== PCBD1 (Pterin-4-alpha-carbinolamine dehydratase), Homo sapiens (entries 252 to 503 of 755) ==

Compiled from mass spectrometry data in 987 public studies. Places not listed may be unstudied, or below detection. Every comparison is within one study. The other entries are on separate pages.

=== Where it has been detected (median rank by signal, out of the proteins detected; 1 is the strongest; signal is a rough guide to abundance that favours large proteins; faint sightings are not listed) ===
- ERα-CALUX cells | rank 1500 of 4700 (1 study)
- hippocampus | rank 1400 of 4200 (3 studies, 1400 to 1600)
- urine | rank 990 of 2100 (4 studies, 880 to 1800)
- articular chondrocytes | rank 1800 of 7200 (1 study)
- air-liquid interface bronchial epithelial cultures (Homo sapiens with Rhinovirus C) | rank 950 of 1900 (1 study)
- perirhinal cortex | rank 1500 of 4900 (1 study)
- HepAD38 cells | rank 1400 of 4400 (1 study)
- HAP1 cells | rank 1800 of 7200 (7 studies, 1100 to 4500)
- entorhinal cortex | rank 1500 of 4800 (1 study)
- MV4-11 cells | rank 1800 of 6700 (5 studies, 850 to 2900)
- RS4;11 cells | rank 1700 of 5800 (1 study)
- skin tumor | rank 1800 of 6500 (1 study)
- telencephalic organoids | rank 1700 of 5900 (1 study)
- adipocytes | rank 1400 of 3700 (2 studies, 1300 to 1400)
- RPE1 cells | rank 1500 of 4600 (3 studies, 570 to 3300)
- skeletal muscle fibers | rank 1100 of 2300 (6 studies, 800 to 1500)
- soleus muscle | rank 1500 of 4700 (2 studies, 810 to 2200)
- SH-SY5Y cells | rank 1900 of 7500 (11 studies, middle half 1200 to 2500)
- circulating osteoprogenitor cells | rank 1200 of 2900 (1 study)
- paraganglioma | rank 1300 of 3500 (1 study)
- SW1463 cells | rank 2100 of 8600 (1 study)
- SK-MEL-147 cells | rank 2000 of 8000 (1 study)
- ascending colon | rank 1100 of 2300 (1 study)
- U251 cells | rank 1700 of 5400 (3 studies, 1500 to 2000)
- iPSC-derived myoblasts | rank 1700 of 5700 (1 study)
- honeycomb cyst airway | rank 1400 of 3500 (1 study)
- thyroid gland | rank 1500 of 4100 (2 studies, 590 to 2400)
- K562 cells | rank 1800 of 5900 (18 studies, middle half 1600 to 3000)
- bladder cancer cell lines | rank 1600 of 4900 (1 study)
- umbilical vein endothelial cells | rank 1800 of 5900 (3 studies, 1600 to 2900)
- HUVEC-CS cells | rank 1800 of 5900 (1 study)
- podocytes | rank 1200 of 2400 (1 study)
- NUGC cells | rank 1100 of 2200 (1 study)
- lymph node | rank 1100 of 2000 (1 study)
- iPSC-derived microglia | rank 1700 of 5000 (2 studies, 760 to 2600)
- kidney tubulointerstitium | rank 2000 of 6800 (1 study)
- breast | rank 1600 of 4200 (4 studies, 1200 to 2400)
- T24 cells | rank 1600 of 4400 (4 studies, 1000 to 4000)
- bile duct | rank 1600 of 4600 (1 study)
- CA1 region of hippocampus | rank 1800 of 5300 (1 study)
- ocular surface | rank 960 of 1600 (1 study)
- H1792 cells | rank 1300 of 2900 (1 study)
- thrombus | rank 1200 of 2300 (1 study)
- BT-20 cells | rank 1900 of 6000 (2 studies, 320 to 3400)
- endometrium | rank 1500 of 4000 (1 study)
- cardiac microtissue | rank 1400 of 3300 (1 study)
- pancreatic tumor | rank 2100 of 7600 (3 studies, 1600 to 2400)
- Huh7 cells (Homo sapiens with SARS coronavirus) | rank 2000 of 6500 (1 study)
- pancreatic stellate cells | rank 1600 of 4200 (1 study)
- neural stem cells | rank 2300 of 8400 (2 studies, 800 to 3700)
- Purkinje cells | rank 1400 of 3400 (1 study)
- SK-MEL-2 cells | rank 2000 of 6600 (1 study)
- duodenum | rank 960 of 1500 (1 study)
- dermal lymphatic endothelial cells | rank 1700 of 4600 (1 study)
- muscle-tendon tissue | rank 1400 of 3000 (1 study)
- appendix | rank 1100 of 2000 (1 study)
- cerebral cortex | rank 1900 of 5500 (5 studies, 870 to 4000)
- trigeminal ganglion | rank 1200 of 2300 (1 study)
- medulloblastoma | rank 2200 of 7700 (2 studies, 1600 to 2900)
- alveolar type 2 epithelial cells | rank 1300 of 2600 (1 study)
- T47D cells | rank 1700 of 4300 (6 studies, 880 to 3200)
- SK-N-SH cells (Homo sapiens with Severe acute respiratory syndrome coronavirus 2) | rank 1800 of 4600 (1 study)
- ileum | rank 1500 of 3500 (1 study)
- stem cell-derived cerebral organoids | rank 1900 of 5600 (1 study)
- colon mucosa | rank 1700 of 4200 (3 studies, 1500 to 2100)
- dermal fibroblasts | rank 1900 of 5300 (4 studies, 1300 to 3000)
- lymphoma cell lines | rank 2500 of 9100 (1 study)
- iPSC-derived astrocytes | rank 2200 of 6900 (3 studies, 690 to 2300)
- gingival crevicular fluid (Homo sapiens with microbial community) | rank 1300 of 2500 (1 study)
- dermal microvascular endothelial cells | rank 2100 of 6700 (2 studies, 430 to 3900)
- PNT1A cells | rank 1900 of 5300 (1 study)
- pancreatic cancer cell lines | rank 1600 of 3500 (1 study)
- SiHa cells (Homo sapiens with Human papillomavirus type 16) | rank 1700 of 3900 (1 study)
- LX-2 cells | rank 2300 of 7300 (2 studies, 1100 to 3500)
- valve interstitial cells | rank 2300 of 7600 (1 study)
- SK-HEP-1 cells | rank 1600 of 3600 (1 study)
- GP2d cells | rank 2100 of 6200 (1 study)
- carotid atherosclerotic plaque | rank 1500 of 3000 (2 studies, 1100 to 1900)
- MCF10A cells | rank 1900 of 4900 (8 studies, middle half 1700 to 1900)
- adrenal gland | rank 2300 of 6900 (2 studies, 2100 to 2400)
- cerebellum | rank 1700 of 3700 (5 studies, 970 to 2100)
- KGN cells | rank 1800 of 4100 (3 studies, 810 to 2200)
- epidermis | rank 1400 of 2400 (2 studies, 1100 to 1600)
- mitral valve | rank 1500 of 3000 (1 study)
- NCI-H292 cells | rank 1200 of 2000 (1 study)
- temporal lobe | rank 1700 of 3800 (1 study)
- tumor interstitial fluid | rank 1300 of 2200 (1 study)
- olfactory bulb | rank 1600 of 3300 (1 study)
- visceral adipose tissue | rank 1400 of 2400 (2 studies, 1300 to 1400)
- spleen | rank 1600 of 3200 (1 study)
- macrophages | rank 1700 of 3600 (2 studies, 1300 to 2100)
- prostate cancer cells | rank 2600 of 8400 (2 studies, 340 to 4900)
- HL-60 cells | rank 1900 of 4600 (2 studies, 1700 to 2200)
- A-498 cells | rank 2500 of 7400 (1 study)
- left atrial appendage | rank 1400 of 2200 (1 study)
- adipose tissue mast cells | rank 1600 of 3000 (1 study)
- BT12 cells | rank 1400 of 2400 (1 study)
- MO3.13 cells | rank 1600 of 3200 (1 study)
- LPS141 cells | rank 2400 of 6600 (1 study)
- neutrophils | rank 1800 of 3900 (2 studies)
- pancreatic tumor stroma | rank 1300 of 1900 (1 study)
- cancer cell lines | rank 2400 of 6900 (2 studies, 1500 to 3400)
- RT-112 cells | rank 1500 of 2600 (2 studies, 1300 to 1700)
- Huh7 cells (Homo sapiens with Poliovirus) | rank 1200 of 1800 (1 study)
- iPSC-derived retinal pigment epithelium | rank 2600 of 7600 (1 study)
- brain microvascular endothelial cells | rank 2100 of 4900 (5 studies, 1200 to 2200)
- Expi293F cells | rank 1700 of 3400 (1 study)
- U-87 MG cells | rank 2500 of 7400 (3 studies, 1800 to 4100)
- ovarian clear cell carcinoma cells | rank 2300 of 6100 (1 study)
- Kasumi-1 cells | rank 2100 of 5000 (2 studies, 1500 to 2800)
- PEO1 cells | rank 2400 of 6300 (1 study)
- epithelium overlying fibroblastic foci | rank 1500 of 2500 (1 study)
- UM-UC-3 cells | rank 1900 of 4100 (2 studies, 1400 to 2500)
- iPSC-derived midbrain progenitor cells | rank 2500 of 6700 (1 study)
- NCI-H1568 cells | rank 2600 of 7200 (1 study)
- synovial fibroblasts | rank 1900 of 4100 (2 studies, 1200 to 2700)
- kidney tubular epithelial cells | rank 2900 of 9200 (1 study)
- white matter | rank 2100 of 4700 (2 studies, 1100 to 3100)
- SNU-C5 cells (Homo sapiens with Escherichia coli) | rank 2900 of 9100 (1 study)
- exocrine pancreas parenchyma | rank 1500 of 2500 (1 study)
- esophagus | rank 2400 of 5800 (3 studies, 1200 to 4000)
- HUVEC | rank 2700 of 7500 (4 studies, 1200 to 3100)
- MOLM-13 cells | rank 2400 of 5800 (3 studies, 2000 to 3800)
- AMO-1 cells | rank 1600 of 2600 (1 study)
- Ramos cells | rank 2600 of 6800 (1 study)
- brown adipocytes | rank 1700 of 3100 (1 study)
- sperm | rank 2100 of 4500 (4 studies, 870 to 2200)
- SK-N-SH cells (Homo sapiens with Japanese encephalitis virus) | rank 1800 of 3200 (1 study)
- SK-N-SH cells (Homo sapiens with West Nile virus) | rank 1800 of 3200 (1 study)
- lentoid bodies | rank 2900 of 8700 (1 study)
- NBL-S cells | rank 2000 of 3900 (1 study)
- mammary xenograft tumor (Homo sapiens with Mus musculus) | rank 2800 of 8100 (1 study)
- induced pluripotent stem cells | rank 2800 of 7800 (9 studies, middle half 1900 to 3900)
- cartilage chondrocytes | rank 1800 of 3100 (1 study)
- H226 cells | rank 1800 of 3100 (1 study)
- A549-hACE2 cells | rank 2600 of 6700 (1 study)
- T cells | rank 1700 of 3000 (3 studies, 1500 to 3100)
- cervical squamous cell carcinoma cells | rank 2500 of 6300 (1 study)
- Caki-1 cells | rank 1500 of 2200 (1 study)
- BT-549 cells | rank 2500 of 5900 (4 studies, 790 to 4800)
- iPSC-derived astrocytes (Homo sapiens with JC polyomavirus) | rank 2800 of 7600 (1 study)
- A549-hACE2 cells (Homo sapiens with Severe acute respiratory syndrome coronavirus 2) | rank 2600 of 6700 (1 study)
- high-grade glioma | rank 1900 of 3500 (2 studies, 850 to 2900)
- Ishikawa cells | rank 2400 of 5400 (2 studies, 780 to 3900)
- aortic valve | rank 2000 of 3800 (1 study)
- coronary artery smooth muscle cells | rank 2000 of 3600 (2 studies, 1700 to 2200)
- brain organoids (Homo sapiens with Oropouche virus) | rank 2400 of 5200 (1 study)
- aortic smooth muscle cells | rank 2400 of 5300 (1 study)
- Mono-Mac-6 cells | rank 2500 of 6000 (1 study)
- proximal tubular epithelial cells | rank 2600 of 6400 (1 study)
- MDA-MB-231 cells | rank 2500 of 5700 (19 studies, middle half 1700 to 3200)
- PSN1 cells | rank 3100 of 8900 (1 study)
- SNU-C5 cells | rank 3000 of 8000 (1 study)
- A375R cells | rank 2500 of 5600 (1 study)
- HMy2.C1R cells | rank 2900 of 7700 (1 study)
- blood neutrophils | rank 2100 of 4000 (6 studies, 940 to 2700)
- SK-N-SH cells | rank 1900 of 3300 (1 study)
- SD-1 cells | rank 2500 of 5700 (1 study)
- NCI-H1975 cells | rank 3000 of 7900 (1 study)
- chronic lymphocytic leukemia cells | rank 2100 of 4000 (2 studies, 1900 to 2400)
- A549 cells (Homo sapiens with Human adenovirus C serotype 5) | rank 2500 of 5600 (1 study)
- EA.hy926 cells | rank 3000 of 7900 (2 studies, 870 to 5100)
- Jurkat cells | rank 2800 of 6800 (11 studies, middle half 2400 to 3600)
- ARPE-19 cells | rank 2800 of 6600 (2 studies, 710 to 4800)
- keratinocytes | rank 2200 of 4000 (3 studies, 2100 to 2600)
- skin fibroblasts | rank 2400 of 5100 (4 studies, 2100 to 3000)
- Merkel cell carcinoma xenograft tumor (Homo sapiens with Mus musculus) | rank 3500 of 11000 (1 study)
- parietal cortex | rank 2100 of 3700 (1 study)
- iris | rank 1800 of 2800 (1 study)
- MM6 cells | rank 2700 of 5900 (1 study)
- premotor cortex | rank 2100 of 3700 (1 study)
- lung microvascular endothelial cells | rank 2400 of 4600 (1 study)
- diffuse intrinsic pontine glioma cells | rank 2200 of 4100 (1 study)
- sputum | rank 1800 of 2600 (1 study)
- HFF-1 cells | rank 2400 of 4700 (4 studies, 1800 to 3400)
- A549 cells (Homo sapiens with Simian adenovirus Y25 with Severe acute respiratory syndrome coronavirus 2) | rank 2800 of 6400 (1 study)
- prefrontal cortex | rank 2500 of 5100 (2 studies, 730 to 4300)
- patient-derived glioblastoma cells | rank 2300 of 4100 (1 study)
- renal proximal tubular epithelial cells (Homo sapiens with BK polyomavirus) | rank 3100 of 7500 (1 study)
- WaGa cells (Homo sapiens with Merkel cell polyomavirus) | rank 2300 of 4000 (1 study)
- mesenchymal stem cells | rank 2100 of 3300 (1 study)
- SK-N-BE(2) cells (Homo sapiens with Human alphaherpesvirus 3) | rank 2700 of 5600 (1 study)
- dorsolateral prefrontal cortex | rank 2000 of 2800 (1 study)
- craniopharyngioma | rank 2200 of 3600 (1 study)
- renal proximal tubular epithelial cells | rank 3200 of 7500 (1 study)
- epidermis of skin equivalent | rank 2200 of 3700 (1 study)
- HFFF2 cells (Homo sapiens with Human betaherpesvirus 5) | rank 3100 of 6800 (1 study)
- RPMI-8226 cells | rank 2900 of 6200 (2 studies, 2900 to 3000)
- NCI-H838 cells | rank 2100 of 3100 (1 study)
- MDA-MB-468 cells | rank 3100 of 6700 (3 studies, 800 to 3300)
- urothelial tumor cells | rank 2300 of 3700 (1 study)
- cultured cancer cells | rank 3400 of 8300 (1 study)
- brainstem organoids | rank 2100 of 3000 (1 study)
- H1975 cells | rank 2100 of 3000 (1 study)
- U937 cells | rank 2900 of 5800 (3 studies, 2400 to 4500)
- RERF-LC-KJ cells | rank 2200 of 3300 (1 study)
- HCCLM3 cells | rank 2900 of 5800 (1 study)
- foreskin fibroblasts | rank 3300 of 7200 (1 study)
- myotubes | rank 2700 of 4800 (1 study)
- THP-1 cells | rank 3000 of 6000 (9 studies, middle half 2400 to 3700)
- glioblastoma cells | rank 3300 of 7200 (3 studies, 1800 to 3400)
- fibroblasts | rank 2700 of 4700 (3 studies, 1900 to 3100)
- 1321N1 cells | rank 4000 of 11000 (1 study)
- THP-1 macrophages | rank 2800 of 5200 (6 studies, 1100 to 3200)
- bronchial epithelial cells (Homo sapiens with Severe acute respiratory syndrome-related coronavirus) | rank 2900 of 5400 (1 study)
- tonsil | rank 2800 of 5000 (1 study)
- astrocytes (Homo sapiens with Severe acute respiratory syndrome coronavirus 2) | rank 3000 of 5600 (1 study)
- NCI-H23 cells | rank 2900 of 5400 (2 studies, 1300 to 4500)
- GSC456 glioblastoma stem cells | rank 3300 of 7000 (1 study)
- dental pulp stem cells | rank 2600 of 4400 (1 study)
- bronchial epithelial cells (Homo sapiens with Severe acute respiratory syndrome coronavirus 2) | rank 2900 of 5400 (1 study)
- astrocytes | rank 2800 of 4800 (2 studies, 2400 to 3200)
- monocytes | rank 2400 of 3400 (1 study)
- OV231 cells | rank 3400 of 7200 (1 study)
- HFFF2 cells | rank 3300 of 6700 (1 study)
- bronchial epithelial cells | rank 3000 of 5500 (1 study)
- MM1 cells | rank 3100 of 5900 (3 studies, 1700 to 3200)
- occipital artery | rank 2600 of 4200 (1 study)
- bone marrow mesenchymal stem cells | rank 3000 of 5500 (2 studies, 2100 to 4000)
- peripheral blood mononuclear cells | rank 3200 of 5900 (3 studies, 2900 to 3600)
- limbal epithelial stem cells | rank 2600 of 4100 (1 study)
- hTERT RPE-1 cells | rank 3100 of 5500 (2 studies, 2500 to 3600)
- temporal artery | rank 2700 of 4200 (1 study)
- A431/CCKBR cells | rank 2500 of 3500 (1 study)
- hippocampal graft (Homo sapiens with Mus musculus) | rank 3600 of 7600 (1 study)
- KYSE-270 cells | rank 3800 of 8300 (1 study)
- liver sinusoidal endothelial cells | rank 3500 of 6800 (1 study)
- ML-2 cells | rank 3200 of 5800 (1 study)
- AML cells | rank 3100 of 5400 (2 studies, 2500 to 3700)
- pericytes (Homo sapiens with Severe acute respiratory syndrome coronavirus 2) | rank 3400 of 6500 (1 study)
- TEX cells | rank 3500 of 6800 (1 study)
- retinal pigment epithelium | rank 3600 of 7100 (1 study)
- NB4 cells | rank 3300 of 6000 (1 study)
- dentate gyrus | rank 3000 of 4900 (1 study)
- tumor pericytes | rank 3200 of 5600 (1 study)
- OCI-AML3 cells | rank 3300 of 6000 (1 study)
- occipital cortex | rank 2700 of 3800 (1 study)
- blastocyst | rank 3300 of 5800 (1 study)
- luminal progenitor cells | rank 3300 of 5800 (1 study)
- EOL-1 cells | rank 3300 of 5900 (1 study)
- midbrain organoids | rank 3400 of 6300 (1 study)
- thoracic aorta | rank 3600 of 6800 (1 study)
- HFF-1 cells (Homo sapiens with Human betaherpesvirus 5) | rank 3100 of 5100 (1 study)
- oral squamous cell carcinoma | rank 3000 of 4600 (1 study)
- Ewing sarcoma xenograft tumors (Homo sapiens with Mus musculus) | rank 3300 of 5600 (1 study)
- pericytes (Homo sapiens with Human immunodeficiency virus 1 with Severe acute respiratory syndrome coronavirus 2) | rank 3600 of 6500 (1 study)
- bone marrow mesenchymal stromal cells | rank 3100 of 4800 (2 studies, 2600 to 3500)
- THP-1 cells (Homo sapiens with Semliki Forest virus) | rank 3100 of 4900 (1 study)
- OCI-AML2 cells | rank 3500 of 6100 (1 study)
- embryoid bodies | rank 3800 of 7200 (1 study)
- differentiated neural progenitor cells | rank 3400 of 5900 (1 study)
- MRC-5 cells (Homo sapiens with Simian adenovirus Y25 with Severe acute respiratory syndrome coronavirus 2) | rank 3500 of 5900 (1 study)